## Glycogen debranching enzyme (Agl), Mus musculus [F8VPN4]

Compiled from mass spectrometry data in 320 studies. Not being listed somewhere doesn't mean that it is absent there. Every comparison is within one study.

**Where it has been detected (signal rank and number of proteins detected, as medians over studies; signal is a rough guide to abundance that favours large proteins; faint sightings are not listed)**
* rectus femoris muscle	rank 28 of 2700 (1 study)
* muscle	rank 41 of 2200 (2 studies, 33 to 49)
* triceps brachii muscle	rank 67 of 2000 (1 study)
* skeletal muscle	rank 82 of 2800 (11 studies, middle half 54 to 150)
* plantaris muscle	rank 29 of 300 (1 study)
* tibialis anterior muscle	rank 110 of 2000 (3 studies, 70 to 140)
* quadriceps muscle	rank 150 of 3100 (3 studies, 41 to 220)
* cortical astrocytes	rank 220 of 6500 (1 study)
* left atrium	rank 240 of 5500 (1 study)
* right atrium	rank 260 of 5500 (1 study)
* thalamus	rank 330 of 8800 (1 study)
* thymus	rank 360 of 8000 (1 study)
* liver	rank 280 of 4800 (49 studies, middle half 110 to 550)
* heart infarct border zone	rank 230 of 2900 (1 study)
* soleus muscle	rank 310 of 5000 (3 studies, 52 to 360)
* forebrain	rank 390 of 7600 (1 study)
* left ventricle	rank 340 of 4800 (3 studies, 280 to 760)
* right ventricle	rank 360 of 4900 (3 studies, 290 to 720)
* brown adipose tissue	rank 300 of 2600 (5 studies, 79 to 790)
* lung fibroblasts	rank 500 of 7100 (1 study)
* cardiomyocytes	rank 220 of 1400 (2 studies, 170 to 270)
* B16 cells	rank 460 of 5600 (1 study)
* hepatocytes	rank 530 of 7100 (2 studies, 120 to 930)
* MH22a cells	rank 570 of 6300 (1 study)
* skeletal muscle fibers	rank 280 of 1500 (3 studies, 240 to 410)
* heart	rank 440 of 3400 (27 studies, middle half 270 to 540)
* midbrain	rank 570 of 5100 (1 study)
* hippocampal slice culture	rank 340 of 1800 (1 study)
* adipose tissue	rank 650 of 6500 (1 study)
* RAW264.7 cells (Mus musculus with Streptococcus suis)	rank 460 of 2800 (1 study)
* medial prefrontal cortex	rank 430 of 2400 (1 study)
* lens fiber cells	rank 460 of 2300 (1 study)
* astrocytes	rank 760 of 6200 (1 study)
* N9 microglia	rank 800 of 6300 (1 study)
* lung neutrophils	rank 650 of 4000 (2 studies, 390 to 910)
* cortico-hippocampal neurons	rank 660 of 4000 (1 study)
* cortical cultures	rank 760 of 4200 (1 study)
* fibroblasts	rank 1100 of 7900 (1 study)
* bone marrow	rank 940 of 6200 (3 studies, 790 to 1900)
* nucleus pulposus	rank 790 of 4300 (1 study)
* cerebral cortex	rank 970 of 6300 (7 studies, 430 to 4800)
* brain	rank 950 of 5700 (28 studies, middle half 590 to 1400)
* spinal cord stem cell cultures	rank 890 of 4900 (1 study)
* prefrontal cortex	rank 1000 of 5600 (4 studies, 370 to 1400)
* nucleus accumbens	rank 990 of 5400 (1 study)
* pancreatic islets	rank 1000 of 5900 (3 studies, 1000 to 1800)
* thoracic aorta	rank 1200 of 7900 (1 study)
* bone marrow neutrophils	rank 870 of 3800 (2 studies, 340 to 1400)
* cortical cultures (Mus musculus with Human alphaherpesvirus 1)	rank 980 of 4100 (1 study)
* glomeruli	rank 1500 of 9700 (1 study)
* hippocampus	rank 1100 of 5200 (21 studies, middle half 980 to 1700)
* ML-1 cells	rank 1300 of 7000 (1 study)
* striatum	rank 1200 of 5100 (5 studies, 780 to 2100)
* reticulocytes	rank 850 of 2500 (1 study)
* primary neurons	rank 1700 of 9200 (1 study)
* NSC-34 cells	rank 1500 of 6300 (1 study)
* mini-oocytes	rank 1400 of 6000 (1 study)
* hypothalamus	rank 1500 of 6200 (4 studies, 980 to 1800)
* dentate gyrus	rank 1300 of 4700 (1 study)
* hippocampal neurons	rank 1600 of 7300 (2 studies, 1400 to 1800)
* spinal cord neural stem cells	rank 1400 of 5400 (1 study)
* C2C12 cells	rank 1700 of 7200 (1 study)
* neural stem cells	rank 760 of 1500 (1 study)
* subcutaneous white adipose tissue	rank 1600 of 6100 (1 study)
* cytotoxic T cells	rank 1700 of 6800 (3 studies, 1700 to 3700)
* preosteoclasts	rank 1600 of 5600 (1 study)
* Hoxb8-derived neutrophils	rank 1300 of 3900 (1 study)
* stomach	rank 1900 of 7700 (3 studies, 1200 to 2300)
* large intestine	rank 1900 of 7300 (1 study)
* LLC cells	rank 1600 of 5500 (1 study)
* testis	rank 1900 of 7200 (3 studies, 1100 to 3200)
* gonadal adipose tissue	rank 1800 of 6400 (1 study)
* podocytes	rank 1700 of 5500 (2 studies, 1100 to 2300)
* cortical neurons	rank 1800 of 5800 (4 studies, 1400 to 2600)
* back skin	rank 1400 of 3600 (1 study)
* olfactory bulb	rank 1400 of 3600 (3 studies, 1200 to 1800)
* colon	rank 1700 of 4800 (3 studies, 720 to 2100)
* iKras PDAC cells	rank 1700 of 5100 (1 study)
* Ba/F3 cells	rank 1900 of 5300 (2 studies, 1500 to 2300)
* bone marrow-derived macrophages	rank 2000 of 6200 (4 studies, 680 to 3600)
* blood myeloid cells	rank 2000 of 6000 (1 study)
* spleen	rank 2200 of 7400 (4 studies, 1300 to 4700)
* osteoclasts	rank 1500 of 3400 (1 study)
* cortex	rank 1700 of 4200 (3 studies, 1000 to 2500)
* cerebellum	rank 1600 of 3600 (5 studies, 380 to 2300)
* forepaw	rank 1600 of 3500 (1 study)
* mixed forebrain culture	rank 1600 of 3300 (1 study)
* blood progenitor cells	rank 2600 of 8300 (1 study)
* full-grown oocytes	rank 1900 of 4200 (1 study)
* kidney	rank 2300 of 6200 (10 studies, middle half 1000 to 2600)
* synovial fluid	rank 1300 of 2000 (1 study)
* ear dermis	rank 1300 of 2000 (1 study)
* MIN6 cells	rank 2200 of 5600 (2 studies, 2000 to 2500)
* TtT/GF cells	rank 1300 of 2000 (1 study)
* pelvis	rank 2400 of 6100 (1 study)
* aorta	rank 2000 of 4600 (2 studies, 1600 to 2500)
* calvaria	rank 2100 of 4600 (1 study)
* forearm bone	rank 2500 of 6400 (1 study)
* skin fibroblasts	rank 2300 of 5400 (1 study)
* bone marrow inflammatory monocytes	rank 2600 of 6700 (1 study)
* distal colon	rank 2500 of 6000 (1 study)
* cultured microglia	rank 2800 of 7000 (1 study)
* NIH-3T3 cells	rank 2800 of 6800 (1 study)
* pancreas	rank 2500 of 5300 (2 studies, 1200 to 3700)
* proximal colon	rank 2600 of 5900 (1 study)
* Th2 cells	rank 2900 of 7200 (2 studies, 2200 to 3600)
* cerebrospinal fluid	rank 1800 of 2800 (1 study)
* brain endothelial cells	rank 2400 of 4900 (4 studies, 1900 to 3500)
* Hoxb8-derived macrophages	rank 2500 of 5100 (2 studies, 2200 to 2900)
* reprogrammed hepatocytes	rank 2200 of 3800 (1 study)
* lymph node T cells	rank 3000 of 7000 (1 study)
* Th17 cells	rank 2900 of 6000 (1 study)
* retina	rank 2500 of 4500 (4 studies, 1800 to 3100)
* kidney tubules	rank 2900 of 6100 (2 studies, 2700 to 3200)
* embryonic fibroblasts	rank 3200 of 6700 (8 studies, middle half 2600 to 3600)
* femur	rank 3100 of 6200 (1 study)
* gonadal white adipocytes	rank 3500 of 7600 (1 study)
* glomerulus	rank 2600 of 4200 (1 study)
* lineage-negative bone marrow cells	rank 2500 of 4000 (1 study)
* AML cells	rank 3000 of 5600 (1 study)
* lung	rank 3200 of 6300 (11 studies, middle half 2400 to 3600)
* mIMCD-3 cells	rank 2900 of 4700 (1 study)
* primary myoblasts	rank 3300 of 6000 (1 study)
* kidney glomerulus	rank 4000 of 8800 (1 study)
* cancer-associated fibroblasts	rank 3200 of 5500 (1 study)
* somites	rank 4000 of 7500 (1 study)
* microglia	rank 3700 of 6300 (3 studies, 1600 to 3900)
* neocortex	rank 3300 of 5100 (1 study)
* intestine	rank 4200 of 8000 (1 study)
* IMG microglial cells	rank 4100 of 7700 (2 studies, 4000 to 4300)
* anterior presomitic mesoderm	rank 4100 of 7500 (1 study)
* peritoneal macrophages	rank 3900 of 6800 (1 study)
* ileum	rank 3700 of 6100 (1 study)
* liver sinusoidal endothelial cells	rank 4000 of 6500 (1 study)
* BV-2 cells	rank 4600 of 8100 (1 study)
* B cells	rank 4700 of 7500 (1 study)
* embryonic stem cells	rank 4600 of 7200 (1 study)
* posterior presomitic mesoderm	rank 4600 of 7400 (1 study)
* intestinal epithelial cells	rank 5000 of 7300 (1 study)
* hepatoma cells	rank 5500 of 8600 (1 study)

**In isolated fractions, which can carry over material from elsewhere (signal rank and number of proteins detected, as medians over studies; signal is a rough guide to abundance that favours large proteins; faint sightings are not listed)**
* gastrocnemius muscle, soluble fraction	rank 14 of 4300 (1 study)
* liver, post-nuclear supernatant	rank 69 of 3800 (1 study)
* liver, extracellular vesicles	rank 45 of 1400 (1 study)
* skeletal muscle, soluble fraction	rank 97 of 3100 (1 study)
* heart left ventricle, soluble fraction	rank 120 of 3800 (1 study)
* primary myoblasts, cytoplasm	rank 140 of 3800 (1 study)
* skeletal muscle, insoluble fraction	rank 110 of 1800 (1 study)
* cerebral cortex, synaptoneurosomes	rank 430 of 8600 (1 study)
* liver, nuclear extract	rank 420 of 6500 (1 study)
* skeletal muscle, integral membranes	rank 230 of 1100 (1 study)
* liver, extracellular matrix	rank 450 of 2800 (1 study)
* bone marrow neutrophils, neutrophil extracellular traps	rank 590 of 4600 (1 study)
* spinal cord, insoluble fraction	rank 610 of 3800 (1 study)
* cortical neurons, membranes	rank 460 of 1900 (1 study)
* bone marrow neutrophils, neutrophil extracellular traps (Mus musculus with SFTS virus)	rank 790 of 4200 (1 study)
* brain, synaptoneurosomes	rank 800 of 4300 (1 study)
* heart, mitochondria	rank 750 of 3000 (1 study)
* mesothelial cells, cytosol	rank 1200 of 4200 (1 study)
* hippocampus, cytosol	rank 1600 of 7800 (1 study)
* MH-S cells, extracellular vesicles	rank 1200 of 4300 (1 study)
* cerebral cortex, synaptosomes	rank 1800 of 8100 (1 study)
* cerebral cortex, cytosol	rank 1900 of 8200 (1 study)
* C2C12 cells, cytoplasm	rank 1800 of 6900 (1 study)
* striatum, synaptosomes	rank 2300 of 7800 (1 study)
* hippocampus, synaptosomes	rank 2300 of 8100 (1 study)

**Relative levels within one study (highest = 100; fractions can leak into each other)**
* liver 100, brain 28, kidney 16
* cultured microglia 100, microglia 50, BV-2 cells 29
* liver 100, brain 27, kidney 18
* skeletal muscle 100, heart 20, liver 8, brain 3, down to small intestine 1

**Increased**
* secreted proteins in concentrated culture supernatant of mouse 9091 pancreatic cancer cells | trametinib plus nintedanib (3 days) vs untreated | 2.3x (n=3)
* splenic CD23+ B cells from mice, purified and stimulated in vitro | TLR9 ligand added vs none, in wild-type B cells stimulated with anti-IgM and anti-CD40 | 1.7x (n=4)
* splenic CD23+ B cells from mice, purified and stimulated in vitro | TLR9 ligand added vs none, in Rock1 knockout B cells stimulated with anti-IgM and anti-CD40 | 1.8x (n=4)
* single pre-implantation mouse embryos | mTOR inhibitor (5 days) vs normal E4.5 | 1.9x (n=4)
* brain of C57BL/6J mice | 4 weeks vs 1 week of age | 2.4x (n=9)
* medium conditioned for 24 h by gonadal white adipose tissue adipocytes from high-fat-diet-fed mice | medium from Atg7 knockout adipocytes vs medium from wild type adipocytes, both on high-fat diet | 1.8x (n=4)
* neutrophils differentiated from mouse Hoxb8 cells for 4 days vs mouse Hoxb8 cell-derived progenitors, before differentiation | day 4 neutrophils vs day 0 progenitors, control cells | 230x (n=3)
* liver of C57BL/6J mice | 4 weeks vs 1 week of age | 3.6x (n=10)
* oocyte-like cells (mini-oocytes) induced in culture from mouse embryonic stem cells vs fully grown oocytes collected from ovaries of mice | 4F mini-oocytes (day 21) vs in vivo fully grown oocytes | 2x (n=3)
* oocyte-like cells (mini-oocytes) induced in culture from mouse embryonic stem cells vs fully grown oocytes collected from ovaries of mice | 8F mini-oocytes (day 21) vs in vivo fully grown oocytes | 1.7x (n=3)
* pancreatic islets of female mice | beta-cell Vps41 knockout vs floxed control | 1.6x (n=3)
* primary myoblasts isolated from mouse gastrocnemius muscle and expanded in culture | ERK inhibitor (24 h) vs DMSO | 3.3x (n=3)

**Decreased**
* mouse Ba/F3 cells expressing FLT3-ITD with the insertion in the juxtamembrane domain | quizartinib (24 h) vs untreated | 2.1x (n=4)
* C2C12 mouse myoblast cells | Zbed6 knockout vs wild type | 1.5x
* in vitro activated cytotoxic T lymphocytes from mouse, maintained in IL-2 | Usp30 knockout vs wild type, IL-2 maintained | 1.6x (n=4)
* mouse embryonic fibroblasts and early iPSC colonies during reprogramming with Yamanaka factors | CYLD-deficient vs wild-type, day 3 of reprogramming | 1.5x (n=3)
* mouse embryonic fibroblasts and early iPSC colonies during reprogramming with Yamanaka factors | CYLD-deficient vs wild-type, day 4 of reprogramming | 1.5x (n=3)
* mouse embryonic fibroblasts and early iPSC colonies during reprogramming with Yamanaka factors | day 3 vs day 0 of reprogramming, wild-type | 2.8x (n=3)
* mouse embryonic fibroblasts | 1.5 mM IMT (48 h) vs untreated control | 1.6x (n=4)
* mouse embryonic stem cell-derived gastruloids | 48 h vs 0 h | quantified only in 0 h (n=3)
* heart tissue of mice | Barth syndrome model vs wild type, both given solvent | 4.4x (n=3)
* organotypic hippocampal slice cultures from C57BL/6 mouse pups | Sindbis-eGFP vector (72 h) vs PBS injection | 1.5x (n=6)
* intestinal epithelial cells isolated from the colon of mice | wild-type Citrobacter rodentium infection vs uninfected | 1.8x (n=2)
* liver of mice | CDAHFD vs regular chow | 1.5x (n=6)
* livers of adult female mice after 24 h fasting | hepatocyte Tsc1 knockout with RagA GTP vs wild type | 1.9x (n=4)
* mouse MBEC4 brain microvascular endothelial cells | low arginine vs normal arginine medium, both with DMSO | 1.6x (n=3)
* mouse MBEC4 brain microvascular endothelial cells | low arginine vs normal arginine medium, both with GCN2iB | 1.6x (n=3)
* allograft tumors of mouse melanoma cells grown in C57BL/6 mice | Ndufs4 knockout vs non-targeting control | 1.3x (n=4)
* oocytes isolated from mouse ovaries | postnatal day 5 vs day 2 | 1.5x (n=6)
* oocytes isolated from mouse ovaries | postnatal day 15 vs day 10 | 2.4x (n=6)
* tibialis anterior skeletal muscle of adult mice | p300/CBP double knockout (day 5) vs wild type | 1.3x (n=3)
* superior mesenteric artery of 14-week-old mice | smooth muscle-specific LRP1 knockout vs wild type | 1.8x (n=4)

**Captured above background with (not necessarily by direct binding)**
* streptavidin pull-downs from cortex of adult mice | Camk2a-TurboID neuron pull-down vs no-TurboID control pull-down | 2.7x (n=3)
* pull-downs from nucleoplasmic fractions of livers of wild-type mice vs pull-downs from pooled nucleoplasmic and nucleolar fractions of livers of wild-type mice | BMAL1 pull-down vs IgG, nucleoplasmic fraction at ZT8 | 2x (n=4)

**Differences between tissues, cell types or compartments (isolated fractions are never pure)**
* Mus musculus | isolated brain endothelial cells vs full brain tissue | 3.6x lower (n=4)
* Mus musculus ribosomes | kidney vs liver | quantified only in Liver (n=4)
* Mus musculus | kidney vs brain | 1.8x lower (n=2)
* Mus musculus | kidney vs brain | 1.5x lower (n=2)
* Mus musculus nuclear extract | kidney vs liver, ZT4 | 17x lower (n=3)
* Mus musculus nuclear extract | kidney vs liver, ZT7 | 15x lower (n=3)
* Mus musculus nuclear extract | kidney vs liver, ZT10 | 12x lower (n=3)
* Mus musculus | liver vs brain | 3.6x higher (n=2)
* Mus musculus | liver vs brain | 3.7x higher (n=2)
* Mus musculus membranes | lung vs liver | 130x lower (n=3)
* Mus musculus nuclear extract | lung vs liver, ZT7 | 22x lower (n=3)
* Mus musculus nuclear extract | lung vs liver, ZT10 | 37x lower (n=3)
* Mus musculus | podocytes vs endothelial cells | quantified only in podocyte (n=5)
* myosin-heavy-chain-immunolabeled, laser-microdissected skeletal muscle fibers from soleus and tibialis anterior of wild-type mice | type IIb vs type I fibers | 3.1x higher (n=15)
* myosin-heavy-chain-immunolabeled, laser-microdissected skeletal muscle fibers from soleus and tibialis anterior of wild-type mice | type IIx vs type I fibers | 2.2x higher (n=13)